# Gly-Gly-Gly

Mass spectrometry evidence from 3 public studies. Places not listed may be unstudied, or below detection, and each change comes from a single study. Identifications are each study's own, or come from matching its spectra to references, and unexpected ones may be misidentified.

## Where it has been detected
  jejunum lumen (Homo sapiens); 1 study
  intestinal lumen (Homo sapiens); 1 study
  stool (Homo sapiens); 1 study
  IMR-90 cells (Homo sapiens); 1 study